**rpn-10 (26S proteasome non-ATPase regulatory subunit 4) in Caenorhabditis elegans**

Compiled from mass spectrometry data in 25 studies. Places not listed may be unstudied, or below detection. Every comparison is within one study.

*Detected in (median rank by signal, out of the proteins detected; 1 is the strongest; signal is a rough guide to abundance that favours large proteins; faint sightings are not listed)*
• whole worm	#300 of 1400 (1 study)
• embryo	#460 of 1900 (1 study)
• whole body	#990 of 5100 (7 studies, 330 to 1400)
• gravid adult	#840 of 3400 (1 study)
• whole organism	#980 of 4100 (4 studies, 680 to 1300)
• larva	#990 of 3300 (1 study)
• dauer larva	#1100 of 3100 (1 study)
• gonad	#1000 of 2500 (1 study)
• whole animal	#1500 of 4700 (4 studies, 930 to 2300)
• young adult	#1700 of 5200 (2 studies, 1600 to 1800)
• L4 larva	#2000 of 6000 (1 study)
• intestine	#1300 of 2100 (1 study)
• adult worm	#1400 of 2100 (1 study)

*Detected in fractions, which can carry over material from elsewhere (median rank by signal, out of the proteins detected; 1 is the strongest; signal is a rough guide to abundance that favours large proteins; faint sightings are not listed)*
• whole-animal lysate, insoluble fraction	#340 of 2700 (1 study)
• whole-animal lysate, soluble fraction	#590 of 4000 (1 study)

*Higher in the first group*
• cisplatin (300 ug/ml, 6 h) vs untreated, in 1-day-old adult Caenorhabditis elegans wild-type worms: 1.5× (n=4)

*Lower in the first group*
• added Sip1 vs no added chaperone, in insoluble fraction of lysate from non-synchronized hsp-17 deletion Caenorhabditis elegans heated at 37 °C: 2.3× (n=4)

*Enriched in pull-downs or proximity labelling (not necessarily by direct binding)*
• anti-Lys48-linked polyubiquitin IP vs anti-FLAG control IP, in immunoprecipitates from wild-type Caenorhabditis elegans at day 5 of adulthood: quantified only in K48 polyUb IP (n=3)
• GCN-1 pull-down vs N2 control, in GFP-Trap pull-downs from Caenorhabditis elegans: 2× (n=3)
• Sip1 pull-down vs pre-immune serum control, at 20 °C, in antiserum co-immunoprecipitations from lysate of mixed-stage Caenorhabditis elegans worms: 6× (n=3)
• Hsp16.2 pull-down vs pre-immune serum control, at 20 °C, in antiserum co-immunoprecipitations from lysate of mixed-stage Caenorhabditis elegans worms: 3.6× (n=3)
• Sip1 pull-down vs pre-immune serum control, at 37 °C, in antiserum co-immunoprecipitations from lysate of mixed-stage Caenorhabditis elegans worms: 3.9× (n=3)
• Hsp16.2 pull-down vs pre-immune serum control, at 37 °C, in antiserum co-immunoprecipitations from lysate of mixed-stage Caenorhabditis elegans worms: 3.1× (n=3)